## CL 18:1_18:1_18:1_18:1

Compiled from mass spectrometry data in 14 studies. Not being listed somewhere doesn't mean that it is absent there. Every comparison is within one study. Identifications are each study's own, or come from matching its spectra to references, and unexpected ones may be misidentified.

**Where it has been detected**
A549 cells (Homo sapiens) | 2 studies
cerebrum (Mus musculus) | 2 studies
right ventricle (Ovis aries) | 2 studies
Abram cells (Canis lupus familiaris) | 1 study
Angus cells (Canis lupus familiaris) | 1 study
Bliley cells (Canis lupus familiaris) | 1 study
C2 cells (Canis lupus familiaris) | 1 study
CML10C2 cells (Canis lupus familiaris) | 1 study
CML6M cells (Canis lupus familiaris) | 1 study
CMT12 cells (Canis lupus familiaris) | 1 study
CMT27 cells (Canis lupus familiaris) | 1 study
CTAC cells (Canis lupus familiaris) | 1 study
Cindy-HSA cells (Canis lupus familiaris) | 1 study
D17 cells (Canis lupus familiaris) | 1 study
DH82 cells (Canis lupus familiaris) | 1 study
Den-HSA cells (Canis lupus familiaris) | 1 study
Gracie cells (Canis lupus familiaris) | 1 study
HMPOS cells (Canis lupus familiaris) | 1 study
Kinsey cells (Canis lupus familiaris) | 1 study
McKinley cells (Canis lupus familiaris) | 1 study
Moresco cells (Canis lupus familiaris) | 1 study
Nike cells (Canis lupus familiaris) | 1 study
OS24 cells (Canis lupus familiaris) | 1 study
OSA8 cells (Canis lupus familiaris) | 1 study
PARKS cells (Canis lupus familiaris) | 1 study
SB cells (Canis lupus familiaris) | 1 study
STSA-1 cells (Canis lupus familiaris) | 1 study
Tyler1 cells (Canis lupus familiaris) | 1 study
Tyler2 cells (Canis lupus familiaris) | 1 study
Yamane cells (Canis lupus familiaris) | 1 study
LS174T cells (Homo sapiens) | 1 study
A549 cells (Homo sapiens with Rickettsia parkeri) | 1 study
PANC-1 cells (Homo sapiens) | 1 study
MIA PaCa-2 cells (Homo sapiens) | 1 study
RCC4 cells (Homo sapiens) | 1 study
brain (Mus musculus) | 1 study
eye (Mus musculus) | 1 study
testis (Mus musculus) | 1 study
white adipose tissue (Mus musculus) | 1 study
spinal cord (Mus musculus) | 1 study
bone marrow-derived macrophages (Mus musculus) | 1 study

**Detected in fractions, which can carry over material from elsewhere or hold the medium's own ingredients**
HEK293T cells, mitochondria (Homo sapiens) | 1 study
frontal cortex, extracellular vesicles (Homo sapiens) | 1 study

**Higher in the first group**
human MiaPaCa2 pancreatic cancer cells | gemcitabine-resistant vs control | 1.8x (n=3)

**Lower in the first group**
bone marrow-derived macrophages from mice | LPS plus IFNγ vs untreated | 2x (n=4)
brain of 8-10 week old male C57BL/6J mice | Fads2 knockout vs wild type | 1.9x (n=3)
mitochondria-enriched fractions from human HEK293T cells expressing doxycycline-induced NDUFA1-EGFP | linoleic acid (50 µM, 72 h) vs BSA vehicle | 13x (n=6)
human Panc1 pancreatic ductal adenocarcinoma cells | gemcitabine-resistant vs control | 2.6x (n=3)